**Hydrogenase-2 operon protein HybE (hybE), Escherichia coli**

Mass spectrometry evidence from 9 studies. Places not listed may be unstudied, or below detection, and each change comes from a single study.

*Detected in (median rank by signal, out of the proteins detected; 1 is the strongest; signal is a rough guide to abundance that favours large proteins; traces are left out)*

cultured cells | rank 1500 of 2400 (6 studies, 730 to 2000)

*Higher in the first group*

nitroxoline-resistant mutant M7 vs wild type, in Escherichia coli ATCC 25922 grown to early stationary phase in Mueller-Hinton broth: 1.6x (n=4)
nitroxoline-resistant mutant M10 vs wild type, in Escherichia coli ATCC 25922 grown to early stationary phase in Mueller-Hinton broth: 3.4x (n=4)

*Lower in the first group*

fur deletion vs wild type, anaerobic growth, in uropathogenic Escherichia coli CFT073 cells grown in MOPS glucose minimal medium: 3.9x (n=3)
fur ryhB double deletion vs wild type, anaerobic growth, in uropathogenic Escherichia coli CFT073 cells grown in MOPS glucose minimal medium: 3x (n=3)
aerobic vs anaerobic growth, wild type, in uropathogenic Escherichia coli CFT073 cells grown in MOPS glucose minimal medium: 14x (n=3)
fur deletion vs wild type, anaerobic growth, in Escherichia coli K-12 MG1655 cells grown in MOPS glucose minimal medium: 3x (n=3)
2,2'-dipyridyl (iron chelation) vs no chelator, in tusA deletion, in Escherichia coli BW25113 cells grown anaerobically in LB with nitrate: quantified only in ΔtusA (n=3)